**Protein abundance in mock-transduced human HEK-293T cells at 8 hours [1-199 of 799]**

HEK-293T human embryonic kidney cells were exposed to a mock pseudovirion preparation with polybrene and collected after 8 hours, as the early control for HIV-1 and HIV-2 pseudovirion transduction. Proteins from whole-cell lysates were identified by gel-based LC-MS/MS.

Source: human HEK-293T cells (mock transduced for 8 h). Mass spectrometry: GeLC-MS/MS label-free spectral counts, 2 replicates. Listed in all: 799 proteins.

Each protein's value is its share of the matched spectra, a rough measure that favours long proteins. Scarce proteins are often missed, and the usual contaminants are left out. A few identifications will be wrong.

| gene | protein id | name | share (%) |
| --- | --- | --- | --- |
| HSPD1 | P10809 | 60 kDa heat shock protein, mitochondrial | 4.2 |
| ACTG1 | P63261 | Actin, cytoplasmic 2 | 3.4 |
| ENO1 | P06733 | Alpha-enolase | 1.7 |
| ALDOA | P04075 | Fructose-bisphosphate aldolase A | 1.4 |
| HSPA8 | P11142 | Heat shock cognate 71 kDa protein | 1.4 |
| HSPA1A/HSPA1B | P0DMV8 | Heat shock 70 kDa protein 1A | 1.3 |
| VIM | P08670 | Vimentin | 0.96 |
| CKB | P12277 | Creatine kinase B-type | 0.95 |
| HNRNPA2B1 | P22626 | Heterogeneous nuclear ribonucleoproteins A2/B1 | 0.9 |
| H1-4 | P10412 | Histone H1.4 | 0.85 |
| EEF2 | P13639 | Elongation factor 2 | 0.83 |
| NCL | P19338 | Nucleolin | 0.82 |
| PDIA3 | P30101 | Protein disulfide-isomerase A3 | 0.82 |
| EEF1A1 | P68104 | Elongation factor 1-alpha 1 | 0.82 |
| ATP5F1B | P06576 | ATP synthase F(1) complex subunit beta, mitochondrial | 0.79 |
| NONO | Q15233 | Non-POU domain-containing octamer-binding protein | 0.79 |
| TUBB | P07437 | Tubulin beta chain | 0.78 |
| PKM | P14618 | Pyruvate kinase PKM | 0.74 |
| SFPQ | P23246 | Splicing factor, proline- and glutamine-rich | 0.74 |
| NPM1 | P06748 | Nucleophosmin | 0.69 |
| KHSRP | Q92945 | Far upstream element-binding protein 2 | 0.67 |
| H2AC11/H2AC18 | P0C0S8 | Histone H2A type 1 | 0.67 |
| MDH2 | P40926 | Malate dehydrogenase, mitochondrial | 0.64 |
| PPIA | P62937 | Peptidyl-prolyl cis-trans isomerase A | 0.64 |
| FLNA | P21333 | Filamin-A | 0.62 |
| HSPA5 | P11021 | Endoplasmic reticulum chaperone BiP | 0.62 |
| H2BC4 | P62807 | Histone H2B type 1-C/E/F/G/I | 0.61 |
| TRIM28 | Q13263 | Transcription intermediary factor 1-beta | 0.59 |
| GAPDH | P04406 | Glyceraldehyde-3-phosphate dehydrogenase | 0.56 |
| YWHAZ | P63104 | 14-3-3 protein zeta/delta | 0.55 |
| CCT2 | P78371 | T-complex protein 1 subunit beta | 0.55 |
| PHGDH | O43175 | D-3-phosphoglycerate dehydrogenase | 0.55 |
| ATP5F1A | P25705 | ATP synthase F(1) complex subunit alpha, mitochondrial | 0.54 |
| CCT8 | P50990 | T-complex protein 1 subunit theta | 0.54 |
| HSPA9 | GRP75_HUMAN | Stress-70 protein, mitochondrial | 0.54 |
| HNRNPK | P61978 | Heterogeneous nuclear ribonucleoprotein K | 0.53 |
| RPL5 | P46777 | Large ribosomal subunit protein uL18 | 0.5 |
| EEF1G | P26641 | Elongation factor 1-gamma | 0.5 |
| HNRNPM | P52272 | Heterogeneous nuclear ribonucleoprotein M | 0.47 |
| CCT3 | P49368 | T-complex protein 1 subunit gamma | 0.46 |
| TKT | P29401 | Transketolase | 0.44 |
| STIP1 | P31948 | Stress-induced-phosphoprotein 1 | 0.43 |
| YWHAE | P62258 | 14-3-3 protein epsilon | 0.42 |
| HNRNPC | P07910 | Heterogeneous nuclear ribonucleoproteins C1/C2 | 0.42 |
| PCBP1 | Q15365 | Poly(rC)-binding protein 1 | 0.41 |
| TPI1 | P60174 | Triosephosphate isomerase | 0.4 |
| HNRNPA1 | P09651 | Heterogeneous nuclear ribonucleoprotein A1 | 0.39 |
| VCP | P55072 | Transitional endoplasmic reticulum ATPase | 0.39 |
| EIF4A1 | P60842 | Eukaryotic initiation factor 4A-I | 0.39 |
| RPL4 | P36578 | Large ribosomal subunit protein uL4 | 0.38 |
| CFL1 | P23528 | Cofilin-1 | 0.38 |
| PRDX1 | Q06830 | Peroxiredoxin-1 | 0.37 |
| HNRNPD | Q14103 | Heterogeneous nuclear ribonucleoprotein D0 | 0.37 |
| RPL6 | Q02878 | Large ribosomal subunit protein eL6 | 0.36 |
| RPS5 | P46782 | Small ribosomal subunit protein uS7 | 0.36 |
| HNRNPU | Q00839 | Heterogeneous nuclear ribonucleoprotein U | 0.35 |
| RPS27A | P62979 | Ubiquitin-ribosomal protein eS31 fusion protein | 0.35 |
| CCT5 | P48643 | T-complex protein 1 subunit epsilon | 0.35 |
| UBA1 | P22314 | Ubiquitin-like modifier-activating enzyme 1 | 0.34 |
| SRRM2 | Q9UQ35 | Serine/arginine repetitive matrix protein 2 | 0.34 |
| SRSF1 | Q07955 | Serine/arginine-rich splicing factor 1 | 0.34 |
| PARP1 | P09874 | Poly [ADP-ribose] polymerase 1 | 0.33 |
| LDHB | P07195 | L-lactate dehydrogenase B chain | 0.33 |
| PGK1 | P00558 | Phosphoglycerate kinase 1 | 0.33 |
| EEF1D | P29692 | Elongation factor 1-delta | 0.33 |
| YBX1 | P67809 | Y-box-binding protein 1 | 0.33 |
| AMY1A/AMY1B/AMY1C | P0DUB6 | Alpha-amylase 1A | 0.32 |
| CCT7 | Q99832 | T-complex protein 1 subunit eta | 0.32 |
| RPL13 | P26373 | Large ribosomal subunit protein eL13 | 0.31 |
| RPL24 | P83731 | Large ribosomal subunit protein eL24 | 0.31 |
| RPS12 | P25398 | Small ribosomal subunit protein eS12 | 0.31 |
| CCT4 | P50991 | T-complex protein 1 subunit delta | 0.31 |
| ATP1A1 | P05023 | Sodium/potassium-transporting ATPase subunit alpha-1 | 0.31 |
| TUBA1B | P68363 | Tubulin alpha-1B chain | 0.3 |
| PLS3 | P13797 | Plastin-3 | 0.3 |
| AK2 | P54819 | Adenylate kinase 2, mitochondrial | 0.3 |
| EIF3A | Q14152 | Eukaryotic translation initiation factor 3 subunit A | 0.3 |
| DDX17 | Q92841 | Probable ATP-dependent RNA helicase DDX17 | 0.3 |
| HNRNPH1 | P31943 | Heterogeneous nuclear ribonucleoprotein H | 0.29 |
| H4C1 | P62805 | Histone H4 | 0.29 |
| ST13 | P50502 | Hsc70-interacting protein | 0.29 |
| RBMX | P38159 | RNA-binding motif protein, X chromosome | 0.28 |
| PGAM1 | P18669 | Phosphoglycerate mutase 1 | 0.28 |
| PA2G4 | Q9UQ80 | Proliferation-associated protein 2G4 | 0.28 |
| HMGB1 | P09429 | High mobility group protein B1 | 0.28 |
| EIF4G1 | Q04637 | Eukaryotic translation initiation factor 4 gamma 1 | 0.27 |
| RPS8 | P62241 | Small ribosomal subunit protein eS8 | 0.27 |
| PHB | PHB_HUMAN | Prohibitin | 0.27 |
| MYH9 | P35579 | Myosin-9 | 0.27 |
| RPS6 | P62753 | Small ribosomal subunit protein eS6 | 0.26 |
| HSP90AB1 | P08238 | Heat shock protein HSP 90-beta | 0.26 |
| RPS3A | P61247 | Small ribosomal subunit protein eS1 | 0.26 |
| RPSA | P08865 | Small ribosomal subunit protein uS2 | 0.26 |
| PAICS | P22234 | Bifunctional phosphoribosylaminoimidazole carboxylase/phosphoribosylaminoimidazole succinocarboxamide synthetase | 0.25 |
| IMPDH2 | P12268 | Inosine-5'-monophosphate dehydrogenase 2 | 0.25 |
| PCNA | P12004 | Proliferating cell nuclear antigen | 0.24 |
| SRSF2 | Q01130 | Serine/arginine-rich splicing factor 2 | 0.24 |
| H1-2 | P16403 | Histone H1.2 | 0.24 |
| SF3B2 | Q13435 | Splicing factor 3B subunit 2 | 0.24 |
| FUBP1 | Q96AE4 | Far upstream element-binding protein 1 | 0.24 |
| RPL8 | P62917 | Large ribosomal subunit protein uL2 | 0.23 |
| RPL19 | P84098 | Large ribosomal subunit protein eL19 | 0.23 |
| YWHAQ | P27348 | 14-3-3 protein theta | 0.23 |
| RPL7A | P62424 | Large ribosomal subunit protein eL8 | 0.23 |
| HSP90AA1 | P07900 | Heat shock protein HSP 90-alpha | 0.23 |
| CACYBP | Q9HB71 | Calcyclin-binding protein | 0.23 |
| HNRNPDL | O14979 | Heterogeneous nuclear ribonucleoprotein D-like | 0.23 |
| CDC37 | Q16543 | Hsp90 co-chaperone Cdc37 | 0.22 |
| RPS17 | P08708 | Small ribosomal subunit protein eS17 | 0.22 |
| PTBP1 | P26599 | Polypyrimidine tract-binding protein 1 | 0.22 |
| HNRNPAB | Q99729 | Heterogeneous nuclear ribonucleoprotein A/B | 0.21 |
| TUBB4B | P68371 | Tubulin beta-4B chain | 0.21 |
| ACTN4 | O43707 | Alpha-actinin-4 | 0.21 |
| YWHAB | P31946 | 14-3-3 protein beta/alpha | 0.2 |
| P4HB | P07237 | Protein disulfide-isomerase | 0.2 |
| HNRNPA3 | P51991 | Heterogeneous nuclear ribonucleoprotein A3 | 0.2 |
| HNRNPR | O43390 | Heterogeneous nuclear ribonucleoprotein R | 0.2 |
| TPM4 | P67936 | Tropomyosin alpha-4 chain | 0.19 |
| NAP1L1 | P55209 | Nucleosome assembly protein 1-like 1 | 0.19 |
| RPS20 | P60866 | Small ribosomal subunit protein uS10 | 0.19 |
| RPS14 | P62263 | Small ribosomal subunit protein uS11 | 0.19 |
| RRBP1 | Q9P2E9 | Ribosome-binding protein 1 | 0.19 |
| CAPZB | P47756 | F-actin-capping protein subunit beta | 0.19 |
| TCP1 | P17987 | T-complex protein 1 subunit alpha | 0.19 |
| PDIA6 | Q15084 | Protein disulfide-isomerase A6 | 0.19 |
| RPS19 | P39019 | Small ribosomal subunit protein eS19 | 0.18 |
| EZR | P15311 | Ezrin | 0.18 |
| RAN | P62826 | GTP-binding nuclear protein Ran | 0.18 |
| DDX39B | Q13838 | Spliceosome RNA helicase DDX39B | 0.18 |
| THRAP3 | Q9Y2W1 | Thyroid hormone receptor-associated protein 3 | 0.18 |
| RUVBL2 | Q9Y230 | RuvB-like 2 | 0.18 |
| PDIA4 | P13667 | Protein disulfide-isomerase A4 | 0.18 |
| RPL17 | P18621 | Large ribosomal subunit protein uL22 | 0.17 |
| LDHA | P00338 | L-lactate dehydrogenase A chain | 0.17 |
| AHCY | P23526 | Adenosylhomocysteinase | 0.17 |
| EIF5A | P63241 | Eukaryotic translation initiation factor 5A-1 | 0.17 |
| XRCC6 | P12956 | X-ray repair cross-complementing protein 6 | 0.17 |
| TALDO1 | P37837 | Transaldolase | 0.16 |
| RPS11 | P62280 | Small ribosomal subunit protein uS17 | 0.16 |
| ILF3 | Q12906 | Interleukin enhancer-binding factor 3 | 0.16 |
| PABPC1 | P11940 | Polyadenylate-binding protein 1 | 0.16 |
| KPNA2 | P52292 | Importin subunit alpha-1 | 0.16 |
| ERP29 | P30040 | Endoplasmic reticulum resident protein 29 | 0.16 |
| PRDX6 | P30041 | Peroxiredoxin-6 | 0.16 |
| XRCC5 | P13010 | X-ray repair cross-complementing protein 5 | 0.16 |
| RPL14 | P50914 | Large ribosomal subunit protein eL14 | 0.16 |
| SF1 | Q15637 | Splicing factor 1 | 0.16 |
| PSMA1 | P25786 | Proteasome subunit alpha type-1 | 0.16 |
| HSPA4 | P34932 | Heat shock 70 kDa protein 4 | 0.16 |
| GANAB | Q14697 | Neutral alpha-glucosidase AB | 0.16 |
| TPR | P12270 | Nucleoprotein TPR | 0.15 |
| VCL | P18206 | Vinculin | 0.15 |
| ATIC | P31939 | Bifunctional purine biosynthesis protein ATIC | 0.15 |
| PRKCSH | P14314 | Glucosidase 2 subunit beta | 0.15 |
| TUFM | P49411 | Elongation factor Tu, mitochondrial | 0.15 |
| G3BP1 | Q13283 | Ras GTPase-activating protein-binding protein 1 | 0.15 |
| LUC7L2 | Q9Y383 | Putative RNA-binding protein Luc7-like 2 | 0.15 |
| IGF2BP1 | Q9NZI8 | Insulin-like growth factor 2 mRNA-binding protein 1 | 0.15 |
| KHDRBS1 | Q07666 | KH domain-containing, RNA-binding, signal transduction-associated protein 1 | 0.15 |
| PDHB | P11177 | Pyruvate dehydrogenase E1 component subunit beta, mitochondrial | 0.15 |
| RPL10A | P62906 | Large ribosomal subunit protein uL1 | 0.15 |
| RPL11 | P62913 | Large ribosomal subunit protein uL5 | 0.14 |
| NUDC | Q9Y266 | Nuclear migration protein nudC | 0.14 |
| PGRMC1 | O00264 | Membrane-associated progesterone receptor component 1 | 0.14 |
| TLN1 | Q9Y490 | Talin-1 | 0.14 |
| RBBP7 | Q16576 | Histone-binding protein RBBP7 | 0.14 |
| DDX5 | P17844 | Probable ATP-dependent RNA helicase DDX5 | 0.14 |
| SHMT2 | P34897 | Serine hydroxymethyltransferase, mitochondrial | 0.14 |
| MIF | P14174 | Macrophage migration inhibitory factor | 0.14 |
| CBX3 | Q13185 | Chromobox protein homolog 3 | 0.14 |
| HNRNPL | P14866 | Heterogeneous nuclear ribonucleoprotein L | 0.14 |
| VARS1 | P26640 | Valine--tRNA ligase | 0.14 |
| CAPZA1 | P52907 | F-actin-capping protein subunit alpha-1 | 0.14 |
| RPS10 | P46783 | Small ribosomal subunit protein eS10 | 0.14 |
| RPS4X | P62701 | Small ribosomal subunit protein eS4, X isoform | 0.14 |
| HSP90B1 | P14625 | Endoplasmin | 0.14 |
| FKBP4 | Q02790 | Peptidyl-prolyl cis-trans isomerase FKBP4 | 0.14 |
| HNRNPA0 | Q13151 | Heterogeneous nuclear ribonucleoprotein A0 | 0.14 |
| SFXN1 | Q9H9B4 | Sideroflexin-1 | 0.14 |
| CCT6A | P40227 | T-complex protein 1 subunit zeta | 0.13 |
| RANBP1 | P43487 | Ran-specific GTPase-activating protein | 0.13 |
| RPL12 | P30050 | Large ribosomal subunit protein uL11 | 0.13 |
| PSMD4 | P55036 | 26S proteasome non-ATPase regulatory subunit 4 | 0.13 |
| RPL3 | P39023 | Large ribosomal subunit protein uL3 | 0.13 |
| CTNNA1 | P35221 | Catenin alpha-1 | 0.13 |
| AMOT | Q4VCS5 | Angiomotin | 0.13 |
| RPL26 | P61254 | Large ribosomal subunit protein uL24 | 0.13 |
| EIF4A3 | P38919 | Eukaryotic initiation factor 4A-III | 0.13 |
| MAPRE1 | Q15691 | Microtubule-associated protein RP/EB family member 1 | 0.13 |
| SUPT16H | Q9Y5B9 | FACT complex subunit SPT16 | 0.13 |
| PPP2R1A | P30153 | Serine/threonine-protein phosphatase 2A 65 kDa regulatory subunit A alpha isoform | 0.13 |
| SRSF6 | Q13247 | Serine/arginine-rich splicing factor 6 | 0.12 |
| SRSF3 | P84103 | Serine/arginine-rich splicing factor 3 | 0.12 |
| ANXA5 | P08758 | Annexin A5 | 0.12 |
| PDCD6IP | Q8WUM4 | Programmed cell death 6-interacting protein | 0.12 |
| APRT | P07741 | Adenine phosphoribosyltransferase | 0.12 |
| NME2 | P22392 | Nucleoside diphosphate kinase B | 0.12 |
| EEF1B2 | P24534 | Elongation factor 1-beta | 0.12 |
| KARS1 | Q15046 | Lysine--tRNA ligase | 0.12 |

The list is headed by mitochondrial HSP60, cytoplasmic actin, glycolytic enzymes and cytosolic HSP70 family members. Several subunits of the CCT chaperonin (CCT2, CCT3, CCT8) and 14-3-3 proteins rank high, typical of a fast-growing cultured line. Values are each protein's share of all spectra in the sample, not absolute amounts.